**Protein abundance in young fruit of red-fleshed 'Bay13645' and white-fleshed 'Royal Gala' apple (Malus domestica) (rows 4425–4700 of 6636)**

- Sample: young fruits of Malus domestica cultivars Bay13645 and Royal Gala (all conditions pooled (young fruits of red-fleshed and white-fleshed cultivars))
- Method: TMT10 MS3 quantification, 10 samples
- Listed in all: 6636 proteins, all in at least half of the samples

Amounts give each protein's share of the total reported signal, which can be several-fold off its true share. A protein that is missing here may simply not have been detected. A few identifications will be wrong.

rank	symbol	accession	protein	abundance (ppm)	detected in
4425	DVH24_023214	A0A498KLN3	C3H1-type domain-containing protein	12	10/10
4426	DVH24_031000	A0A498HH50	Serine aminopeptidase S33 domain-containing protein	12	10/10
4427	DVH24_015056	A0A498K2S1	Sec23/Sec24 trunk domain-containing protein	12	10/10
4428	DVH24_041657	A0A498IP01	CBM20 domain-containing protein	12	10/10
4429	DVH24_023827	A0A498I8Y6	Aldehyde dehydrogenase domain-containing protein	12	10/10
4430	DVH24_015387	A0A498K3T2	AT-hook motif nuclear-localized protein	12	10/10
4431	DVH24_034523	A0A498J1D2	GH10 domain-containing protein	12	10/10
4432	DVH24_020795	A0A498JDH5	DDHD domain-containing protein	12	10/10
4433	DVH24_036853	A0A498IKK4	Thiaminase-2/PQQC domain-containing protein	12	10/10
4434	DVH24_027250	A0A498ISB9	Sm domain-containing protein	12	10/10
4435	DVH24_029066	A0A498HXN7	Transmembrane protein	12	10/10
4436	DVH24_035091	A0A498IEM5	Uncharacterized protein	12	10/10
4437	DVH24_027121	A0A498IQH7	Xyloglucanase inhibitor-like protein	12	10/10
4438	DVH24_028917	A0A498HRX7	Inositol polyphosphate-related phosphatase domain-containing protein	12	10/10
4439	DVH24_026853	A0A498K9Q9	phosphatidate phosphatase	12	10/10
4440	DVH24_020416	A0A498JC60	MIR domain-containing protein	12	10/10
4441	DVH24_019748	A0A498I178	protein-tyrosine-phosphatase	12	10/10
4442	FLS	Q9XHG2	Flavonol synthase/flavanone 3-hydroxylase	12	10/10
4443	A0A088DHW9	A0A088DHW9	Plasma membrane intrinsic protein 1	12	10/10
4444	DVH24_020417	A0A498JBB0	U-box domain-containing protein	12	10/10
4445	DVH24_004850	A0A498IBU3	Uncharacterized protein	12	10/10
4446	DVH24_042326	A0A498J0U2	Adenylate kinase isoenzyme 6 homolog	12	10/10
4447	DVH24_010436	A0A498JY68	Pectate lyase	12	10/10
4448	DVH24_015319	A0A498K1D3	ER membrane protein complex subunit 2	12	10/10
4449	DVH24_031269	A0A498HBV0	CBS domain-containing protein	12	10/10
4450	DVH24_000211	A0A498J3X1	HD domain class transcription factor	12	10/10
4451	DVH24_017136	A0A498IX96	Vacuolar protein sorting-associated protein 28 homolog	12	10/10
4452	DVH24_021238	A0A498HR89	Cyanobacterial aminoacyl-tRNA synthetase CAAD domain-containing protein	12	10/10
4453	DVH24_013155	A0A498IL37	Mitochondrial fission 1 protein	12	10/10
4454	NBP35	A0A498J296	Cytosolic Fe-S cluster assembly factor NBP35	12	10/10
4455	DVH24_025439	A0A498HK90	Bet v I/Major latex protein domain-containing protein	12	10/10
4456	DVH24_033599	A0A498JFT6	pyridoxal 5-phosphate synthase	12	10/10
4457	DVH24_009730	A0A498JMC1	ACB domain-containing protein	12	10/10
4458	DVH24_041850	A0A498IT36	DNA damage-inducible protein 1	12	10/10
4459	DVH24_015372	A0A498K8R6	GPI-anchor transamidase	12	10/10
4460	DVH24_018781	A0A498HIY2	Galacturonokinase	12	10/10
4461	DVH24_040654	A0A498IBX0	Plastid division regulator MinE	12	10/10
4462	DVH24_030793	A0A498HCG8	Expansin	12	10/10
4463	DVH24_030096	A0A498I0E8	Cysteine proteinase	12	10/10
4464	DVH24_026329	A0A498KPH8	Misato Segment II tubulin-like domain-containing protein	12	10/10
4465	DVH24_014936	A0A498K2H0	Protein kinase domain-containing protein	12	10/10
4466	DVH24_000939	A0A498K425	Pirin-like protein	12	10/10
4467	DVH24_035660	A0A498JTW9	Pyruvate kinase	12	10/10
4468	DVH24_042048	A0A498IPT6	Plastid lipid-associated protein/fibrillin conserved domain-containing protein	12	10/10
4469	DVH24_017568	A0A498KDT8	Enoyl reductase (ER) domain-containing protein	12	10/10
4470	DVH24_025544	A0A498HT34	non-specific serine/threonine protein kinase	12	10/10
4471	DVH24_029589	A0A498HTH3	2-oxoglutarate-dependent dioxygenase DAO	12	10/10
4472	DVH24_033738	A0A498HN97	Pectate lyase	12	10/10
4473	DVH24_005179	A0A498IGL4	Ubiquitin-like domain-containing protein	12	10/10
4474	DVH24_003542	A0A498ILK4	MSP domain-containing protein	12	10/10
4475	DVH24_026470	A0A498KLN1	F-box domain-containing protein	12	10/10
4476	DVH24_024190	A0A498JHE0	Aspartate/glutamate/uridylate kinase domain-containing protein	12	10/10
4477	DVH24_031107	A0A498HEP8	ALOG domain-containing protein	12	10/10
4478	DVH24_024571	A0A498JJ21	2-phosphoglycerate kinase	12	10/10
4479	TCP10	D9ZJC6	CCT-theta	12	10/10
4480	DVH24_034558	A0A498IWD4	Phospholipase-like protein	12	10/10
4481	DVH24_016480	A0A498HQ41	Protein kinase domain-containing protein	12	10/10
4482	DVH24_019529	A0A498I593	J domain-containing protein	12	10/10
4483	DVH24_014763	A0A498K576	V-SNARE coiled-coil homology domain-containing protein	12	10/10
4484	DVH24_006003	A0A498IKP1	V-type proton ATPase subunit a	12	10/10
4485	DVH24_013158	A0A498IRL3	Pseudouridine-5-phosphate glycosidase	12	10/10
4486	DVH24_042583	A0A498JAG8	FAM91 N-terminal domain-containing protein	12	10/10
4487	DVH24_031846	A0A498J1A8	Thaumatin-like protein	12	10/10
4488	DVH24_016806	A0A498HUP3	14-3-3 domain-containing protein	12	10/10
4489	DVH24_022602	A0A498KL54	Protein kinase domain-containing protein	12	10/10
4490	DVH24_017932	A0A498KC22	FRIGIDA-like protein	12	10/10
4491	DVH24_035922	A0A498JTV8	J domain-containing protein	12	10/10
4492	DVH24_016915	A0A498IVJ7	Ubiquinol oxidase	11	10/10
4493	DVH24_017951	A0A498KCL3	cyclin-dependent kinase	11	10/10
4494	DVH24_042111	A0A498IVD2	TAFII55 protein conserved region domain-containing protein	11	10/10
4495	DVH24_013595	A0A498JB33	non-specific serine/threonine protein kinase	11	10/10
4496	DVH24_020968	A0A498JAS5	Protein KAKU4	11	10/10
4497	DVH24_032762	A0A498ILP8	PGG domain-containing protein	11	10/10
4498	DVH24_020729	A0A498J978	Vacuolar import/degradation Vid27 C-terminal domain-containing protein	11	10/10
4499	DVH24_037399	A0A498HJE4	Uncharacterized protein	11	10/10
4500	DVH24_028100	A0A498HFW4	Centromere/kinetochore protein zw10 homolog	11	10/10
4501	DVH24_000226	A0A498J226	Isochorismatase-like domain-containing protein	11	10/10
4502	DVH24_025419	A0A498HK70	CG-1 domain-containing protein	11	10/10
4503	DVH24_001635	A0A498HX77	Calcium-dependent protein kinase	11	10/10
4504	DVH24_010762	A0A498JU23	Tr-type G domain-containing protein	11	10/10
4505	rpl32	A0A223A9U6	Large ribosomal subunit protein bL32c	11	10/10
4506	DVH24_026494	A0A498KI29	Uncharacterized protein	11	10/10
4507	DVH24_024117	A0A498JKW6	UDP-glucuronate decarboxylase	11	10/10
4508	DVH24_030521	A0A498JXA5	Ribosome maturation protein SBDS	11	10/10
4509	DVH24_011417	A0A498K026	Dihydroorotate dehydrogenase (quinone), mitochondrial	11	10/10
4510	DVH24_012553	A0A498HPV2	A-kinase anchor protein 17A	11	10/10
4511	DVH24_009523	A0A498IUZ3	Endoglucanase	11	10/10
4512	DVH24_004843	A0A498ID52	PROP1-like PPR domain-containing protein	11	10/10
4513	DVH24_012043	A0A498HN38	Methyltransferase	11	10/10
4514	DVH24_009217	A0A498JS47	Enoyl reductase (ER) domain-containing protein	11	10/10
4515	DVH24_022530	A0A498KLN6	U-box domain-containing protein 32	11	10/10
4516	DVH24_025509	A0A498HKF7	Uncharacterized protein	11	10/10
4517	DVH24_028813	A0A498J0J5	Fe2OG dioxygenase domain-containing protein	11	10/10
4518	DVH24_000492	A0A498J4V5	2Fe-2S ferredoxin-type domain-containing protein	11	10/10
4519	DVH24_021360	A0A498JUM5	Uncharacterized protein	11	10/10
4520	DVH24_029512	A0A498I059	NADH:flavin oxidoreductase/NADH oxidase N-terminal domain-containing protein	11	10/10
4521	DVH24_018444	A0A498KL96	Peroxidase	11	10/10
4522	DVH24_008029	A0A498JI39	glutathione transferase	11	10/10
4523	DVH24_017137	A0A498IVD6	Suppressor of forked domain-containing protein	11	10/10
4524	DVH24_018386	A0A498KIW5	Tail-anchored protein insertion receptor WRB	11	10/10
4525	DVH24_026181	A0A498KMY3	amino-acid N-acetyltransferase	11	10/10
4526	DVH24_007458	A0A498HJX1	Protein kinase domain-containing protein	11	10/10
4527	DVH24_005253	A0A498KGM5	Adenosine kinase	11	10/10
4528	DVH24_008535	A0A498JLU1	Nucleolar protein 56	11	10/10
4529	DVH24_038011	A0A498K8X8	TOG domain-containing protein	11	10/10
4530	DVH24_016128	A0A498JL61	Actin-related protein 7	11	10/10
4531	DVH24_041805	A0A498ISH4	Uncharacterized protein	11	10/10
4532	DVH24_029163	A0A498HWU7	heme oxygenase (biliverdin-producing)	11	10/10
4533	DVH24_026301	A0A498KN96	EF-hand domain-containing protein	11	10/10
4534	DVH24_036599	A0A498IFB0	Histone H2A	11	10/10
4535	DVH24_034253	A0A498J0N4	Polyadenylate-binding protein	11	10/10
4536	DVH24_012129	A0A498HS37	Uncharacterized protein	11	10/10
4537	DVH24_028615	A0A498IXN7	BSD domain-containing protein	11	10/10
4538	DVH24_039342	A0A498I3I6	inositol-3-phosphate synthase	11	10/10
4539	DVH24_009336	A0A498ITK9	RNA cytidine acetyltransferase	11	10/10
4540	DVH24_029173	A0A498HWW3	FAS1 domain-containing protein	11	10/10
4541	DVH24_031067	A0A498HEL4	Aminotransferase class I/classII large domain-containing protein	11	10/10
4542	DVH24_040976	A0A498IA70	SHSP domain-containing protein	11	10/10
4543	DVH24_026085	A0A498KFK6	Hexosyltransferase	11	10/10
4544	DVH24_040716	A0A498I9H6	Ran guanine nucleotide release factor	11	10/10
4545	DVH24_021646	A0A498K1P5	Thioredoxin domain-containing protein	11	10/10
4546	DVH24_008973	A0A498JKL5	Hexosyltransferase	11	10/10
4547	DVH24_029273	A0A498HX66	UBC core domain-containing protein	11	10/10
4548	DVH24_014843	A0A498K5G0	Gamma-interferon-inducible lysosomal thiol reductase	11	10/10
4549	DVH24_010192	A0A498JSF3	non-specific serine/threonine protein kinase	11	10/10
4550	DVH24_010545	A0A498JS02	RRM domain-containing protein	11	10/10
4551	DVH24_042438	A0A498J1D4	V-type proton ATPase subunit a	11	10/10
4552	DVH24_027460	A0A498H944	Sas10 C-terminal domain-containing protein	11	10/10
4553	DVH24_035243	A0A498J3Y4	Uncharacterized protein	11	10/10
4554	DVH24_001346	A0A498K6Z4	ATP-dependent Clp protease proteolytic subunit	11	10/10
4555	DVH24_040313	A0A498I6V6	glucan endo-1,3-beta-D-glucosidase	11	10/10
4556	DVH24_037229	A0A498HIX5	Phospholipid-transporting ATPase	11	10/10
4557	DVH24_030341	A0A498KAD6	Ferrochelatase	11	10/10
4558	DVH24_037688	A0A498J2I8	CP-type G domain-containing protein	11	10/10
4559	DVH24_010592	A0A498JTK5	50S ribosomal protein L10, chloroplastic	11	10/10
4560	DVH24_007274	A0A498HEW7	Probable 6-phosphogluconolactonase	11	10/10
4561	DVH24_002376	A0A498I544	Fatty acid hydroxylase domain-containing protein	11	10/10
4562	DVH24_024610	A0A498JIN7	Chloride conductance regulatory protein ICln	11	10/10
4563	DVH24_042418	A0A498J1B3	histidinol-phosphatase	11	10/10
4564	DVH24_027764	A0A498HE78	Cysteine proteinase inhibitor	11	10/10
4565	DVH24_026274	A0A498KHF9	Cyclin delta-3	11	10/10
4566	DVH24_008643	A0A498JQJ7	Uncharacterized protein	11	10/10
4567	DVH24_018248	A0A498KFR8	beta-ketoacyl-[acyl-carrier-protein] synthase I	11	10/10
4568	DVH24_016267	A0A498HVA8	Beta-glucosidase	11	10/10
4569	DVH24_031949	A0A498J6X2	Uncharacterized protein	11	10/10
4570	DVH24_001709	A0A498I9H4	Dymeclin	11	10/10
4571	DVH24_031643	A0A498J287	Rubisco LSMT substrate-binding domain-containing protein	11	10/10
4572	DVH24_004822	A0A498IAX4	Uncharacterized protein	11	10/10
4573	DVH24_008315	A0A498JL79	Protein kinase domain-containing protein	11	10/10
4574	DVH24_006262	A0A498KGV8	Uncharacterized protein	11	10/10
4575	DVH24_016427	A0A498HVR6	DUF639 domain-containing protein	11	10/10
4576	DVH24_003323	A0A498IKZ8	1,4-alpha-glucan branching enzyme	11	10/10
4577	DVH24_012245	A0A498HTU6	Replication protein A C-terminal domain-containing protein	11	10/10
4578	DVH24_007500	A0A498HIU2	Tetratricopeptide repeat protein 5 OB fold domain-containing protein	11	10/10
4579	DVH24_019574	A0A498HZ95	Tr-type G domain-containing protein	11	10/10
4580	TAT3	A0A2K9VNZ8	Tyrosine aminotransferase 3	11	10/10
4581	DVH24_004490	A0A498IAW9	Diaminopimelate epimerase	11	10/10
4582	DVH24_007214	A0A498HER1	GOLD domain-containing protein	11	10/10
4583	DVH24_030497	A0A498JY31	Methyltransferase	11	10/10
4584	DVH24_009328	A0A498ITQ9	Ribosomal protein S11	11	10/10
4585	DVH24_009337	A0A498IQB0	Thioredoxin domain-containing protein	11	10/10
4586	DVH24_009265	A0A498IKW0	Translation elongation factor P/YeiP central domain-containing protein	10	10/10
4587	DVH24_024802	A0A498JHE6	PPPDE domain-containing protein	10	10/10
4588	DVH24_028035	A0A498H8Z3	Ribosomal RNA-processing protein 42	10	10/10
4589	DVH24_005294	A0A498KK19	CCHC-type domain-containing protein	10	10/10
4590	DVH24_037539	A0A498J0L7	ATP-dependent Clp protease proteolytic subunit	10	10/10
4591	DVH24_004952	A0A498IB95	EF-hand domain-containing protein	10	10/10
4592	DVH24_022715	A0A498KN65	adenylate kinase	10	10/10
4593	DVH24_034711	A0A498J2Z1	N-acyl-aliphatic-L-amino acid amidohydrolase	10	10/10
4594	DVH24_018731	A0A498HIT0	Terpene cyclase/mutase family member	10	10/10
4595	DVH24_007162	A0A498HEK7	Ran guanine nucleotide release factor	10	10/10
4596	DVH24_013385	A0A498HI21	sulfate adenylyltransferase	10	10/10
4597	DVH24_041046	A0A498IAD7	Uncharacterized protein	10	10/10
4598	DVH24_012876	A0A498HT89	Phospholipid/glycerol acyltransferase domain-containing protein	10	10/10
4599	DVH24_012236	A0A498HRI6	Plastid lipid-associated protein/fibrillin conserved domain-containing protein	10	10/10
4600	DVH24_026482	A0A498KIV3	Pyridine nucleotide-disulfide oxidoreductase domain-containing protein 2	10	10/10
4601	DVH24_008609	A0A498JJJ4	Elp3/MiaA/NifB-like radical SAM core domain-containing protein	10	10/10
4602	DVH24_001017	A0A498K551	Uncharacterized protein	10	10/10
4603	DVH24_018389	A0A498KG31	Rab escort protein 1	10	10/10
4604	DVH24_042093	A0A498IT30	DUF538 domain-containing protein	10	10/10
4605	DVH24_031769	A0A498J6E4	Protein kinase domain-containing protein	10	10/10
4606	DVH24_022718	A0A498KQ49	Pectinesterase inhibitor domain-containing protein	10	10/10
4607	DVH24_022688	A0A498KQ25	1-aminocyclopropane-1-carboxylate synthase	10	10/10
4608	DVH24_013797	A0A498JIT3	Protein kinase domain-containing protein	10	10/10
4609	DVH24_027532	A0A498HD68	GB1/RHD3-type G domain-containing protein	10	10/10
4610	DVH24_004005	A0A498KCV0	CASP-like protein	10	10/10
4611	DVH24_029598	A0A498HZ47	Serine/threonine-protein phosphatase	10	10/10
4612	DVH24_015304	A0A498K7S0	CMP/dCMP-type deaminase domain-containing protein	10	10/10
4613	DVH24_002647	A0A498K308	Photolyase/cryptochrome alpha/beta domain-containing protein	10	10/10
4614	DVH24_006361	A0A498KFD2	Exonuclease domain-containing protein	10	10/10
4615	DVH24_008625	A0A498JM28	1,3-beta-glucan synthase	10	10/10
4616	pp2-1	D0R6I5	Phloem protein 2	10	10/10
4617	DVH24_027340	A0A498ISL4	rRNA adenine N(6)-methyltransferase	10	10/10
4618	DVH24_042748	A0A498I3D5	Uncharacterized protein	10	10/10
4619	DVH24_024339	A0A498JI83	Phosphoinositide phospholipase C	10	10/10
4620	DVH24_041395	A0A498I903	Uncharacterized protein	10	10/10
4621	DVH24_036128	A0A498IID2	Sodium/calcium exchanger membrane region domain-containing protein	10	10/10
4622	DVH24_033111	A0A498JBJ8	Protein kinase domain-containing protein	10	10/10
4623	DVH24_007599	A0A498HN49	SET domain-containing protein	10	10/10
4624	DVH24_014638	A0A498KQP0	Beta-amylase	10	10/10
4625	DVH24_001317	A0A498K5W5	Superoxide dismutase copper chaperone	10	10/10
4626	DVH24_033360	A0A498JEI3	AB hydrolase-1 domain-containing protein	10	10/10
4627	DVH24_042007	A0A498IPX7	Receptor-like serine/threonine-protein kinase	10	10/10
4628	DVH24_038310	A0A498K9J1	Uncharacterized protein	10	10/10
4629	DVH24_020442	A0A498J6M4	Uncharacterized protein	10	10/10
4630	DVH24_021016	A0A498JDU4	J domain-containing protein	10	10/10
4631	DVH24_040847	A0A498I969	BURP domain-containing protein	10	10/10
4632	DVH24_023178	A0A498KRC7	Chalcone-flavonone isomerase family protein	10	10/10
4633	DVH24_007045	A0A498HFJ6	NHL repeat-containing protein	10	10/10
4634	DVH24_019789	A0A498I5Y5	Anaphase-promoting complex subunit 4 WD40 domain-containing protein	10	10/10
4635	DVH24_009492	A0A498IWJ1	Nuclear pore complex protein NUP160 helical domain-containing protein	10	10/10
4636	DVH24_041284	A0A498IDN8	Nascent polypeptide-associated complex subunit alpha-like UBA domain-containing protein	10	10/10
4637	DVH24_012877	A0A498HWA4	Peroxisomal membrane protein 11A	10	10/10
4638	DVH24_037236	A0A498HHS9	PWWP domain-containing protein	10	10/10
4639	DVH24_036604	A0A498IM08	ACB domain-containing protein	10	10/10
4640	DVH24_030590	A0A498JW09	TIR domain-containing protein	10	10/10
4641	DVH24_027226	A0A498IQI5	glutathione transferase	10	10/10
4642	DVH24_041696	A0A498IN03	UDP-glycosyltransferases domain-containing protein	10	10/10
4643	DVH24_008234	A0A498JPE8	Membrane insertase YidC/Oxa/ALB C-terminal domain-containing protein	10	10/10
4644	DVH24_017378	A0A498IVN1	Translocon Sec61/SecY plug domain-containing protein	10	10/10
4645	DVH24_027479	A0A498H8P0	Serine/threonine-protein phosphatase 2A 55 kDa regulatory subunit B	10	10/10
4646	DVH24_004110	A0A498K7S6	Pyridoxal phosphate homeostasis protein	10	10/10
4647	DVH24_011050	A0A498JU67	Peptidase S1 domain-containing protein	10	10/10
4648	DVH24_038816	A0A498KG22	Beta-galactosidase	10	10/10
4649	DVH24_033287	A0A498JG71	R3H domain-containing protein	9.9	10/10
4650	DVH24_002739	A0A498K569	Uncharacterized protein	9.9	10/10
4651	DVH24_000116	A0A498J1S7	CR-type domain-containing protein	9.9	10/10
4652	DVH24_042251	A0A498IY93	Proteasome assembly chaperone 2	9.9	10/10
4653	DVH24_021473	A0A498K356	phenylalanine--tRNA ligase	9.9	10/10
4654	DVH24_001242	A0A498K137	Thaumatin-like protein	9.9	9/10
4655	DVH24_007621	A0A498HLG0	Ubiquitin carboxyl-terminal hydrolase	9.9	10/10
4656	DVH24_034295	A0A498IYL8	Alcohol dehydrogenase-like N-terminal domain-containing protein	9.9	10/10
4657	DVH24_005710	A0A498IN44	tRNA-binding domain-containing protein	9.9	10/10
4658	DVH24_021557	A0A498JX41	TF-B3 domain-containing protein	9.9	10/10
4659	DVH24_005858	A0A498IN98	ABC transporter domain-containing protein	9.9	10/10
4660	DVH24_036575	A0A498IJD8	ATP-dependent Clp protease proteolytic subunit	9.9	10/10
4661	DVH24_032712	A0A498J6I2	Leucine-rich repeat-containing N-terminal plant-type domain-containing protein	9.9	10/10
4662	DVH24_022595	A0A498KMR4	BAG domain-containing protein	9.8	10/10
4663	DVH24_006591	A0A498KG11	N-acetyltransferase domain-containing protein	9.8	10/10
4664	DVH24_003335	A0A498IL96	Protein MAK16 homolog	9.8	10/10
4665	DVH24_019663	A0A498I3X0	UDP-N-acetylglucosamine--dolichyl-phosphate N-acetylglucosaminephosphotransferase	9.8	10/10
4666	DVH24_008440	A0A498JK59	Magnesium-protoporphyrin IX methyltransferase C-terminal domain-containing protein	9.8	10/10
4667	DVH24_003558	A0A498IIN1	Arf-GAP domain-containing protein	9.8	10/10
4668	DVH24_028572	A0A498IZB7	FHA domain-containing protein	9.8	10/10
4669	DVH24_016788	A0A498HR74	Protein kinase domain-containing protein	9.8	10/10
4670	DVH24_033163	A0A498JBV6	Serine carboxypeptidase-like 45	9.8	10/10
4671	DVH24_019461	A0A498I639	Uncharacterized protein	9.8	10/10
4672	DVH24_035911	A0A498JTK3	ACT domain-containing protein	9.8	10/10
4673	DVH24_012786	A0A498HSZ6	GH18 domain-containing protein	9.8	10/10
4674	DVH24_040948	A0A498IE12	Cysteine proteinase	9.7	10/10
4675	DVH24_042445	A0A498J1Z0	Chloroplast envelope membrane protein	9.7	10/10
4676	DVH24_011821	A0A498JWM8	Smr domain-containing protein	9.7	10/10
4677	DVH24_032540	A0A498J8N7	Transmembrane 9 superfamily member	9.7	10/10
4678	DVH24_002150	A0A498I8T2	glucose-6-phosphate 1-epimerase	9.7	10/10
4679	DVH24_035617	A0A498JLX2	Secretory carrier-associated membrane protein	9.7	10/10
4680	DVH24_007255	A0A498HG63	Sugar phosphate transporter domain-containing protein	9.7	10/10
4681	DVH24_026044	A0A498KGU2	Kinesin-like protein	9.7	10/10
4682	DVH24_032160	A0A498J7L9	Ubiquitin receptor RAD23	9.7	10/10
4683	DVH24_005205	A0A498IIH8	D-lactate dehydrogenase (cytochrome)	9.7	10/10
4684	DVH24_000856	A0A498K5M0	S1 motif domain-containing protein	9.7	10/10
4685	DVH24_023417	A0A498I7S3	RING-type E3 ubiquitin transferase	9.7	10/10
4686	DVH24_009709	A0A498JPP0	MADS-box domain-containing protein	9.7	10/10
4687	DVH24_013179	A0A498IP00	glucan endo-1,3-beta-D-glucosidase	9.7	10/10
4688	DVH24_000706	A0A498K572	DUF7794 domain-containing protein	9.7	10/10
4689	DVH24_022202	A0A498IUD7	Protein kinase domain-containing protein	9.7	10/10
4690	DVH24_019011	A0A498I4U1	Tubulin alpha chain	9.7	10/10
4691	DVH24_004968	A0A498IFY9	Calcium-transporting ATPase	9.7	10/10
4692	DVH24_027836	A0A498H9L3	NAD(P)-binding domain-containing protein	9.6	10/10
4693	DVH24_002718	A0A498K391	NPH3 domain-containing protein	9.6	10/10
4694	DVH24_016332	A0A498HRY3	RNA helicase	9.6	10/10
4695	DVH24_018113	A0A1C8M5K2	Polyamine oxidase 5	9.6	10/10
4696	DVH24_009522	A0A498IWM3	Protein kinase domain-containing protein	9.6	10/10
4697	DVH24_005014	A0A498ID51	Uncharacterized protein	9.6	10/10
4698	DVH24_013987	A0A498JJC9	Ribosomal protein L27	9.6	10/10
4699	DVH24_001166	A0A498K6G4	Cupin type-2 domain-containing protein	9.6	10/10
4700	DVH24_012055	A0A498HTB3	Aberrant root formation protein 4	9.6	10/10